At4g22290 Ubiquitin-specific protease family C19-related protein, Arabidopsis thaliana

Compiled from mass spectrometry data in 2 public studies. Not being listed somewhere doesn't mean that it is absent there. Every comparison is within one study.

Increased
nitrogen starvation vs control with nitrogen — Arabidopsis thaliana Col-0 plants — 2.3x (n=4)

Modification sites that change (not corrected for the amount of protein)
S142 and/or S150 phosphorylation (AT4G22290): phosphate vs phosphate-starved — Arabidopsis thaliana suspension cell cultures — 7x higher (n=4)
S142 and/or S150 phosphorylation (AT4G22290): phosphite vs phosphate-starved — Arabidopsis thaliana suspension cell cultures — 6.8x higher (n=3)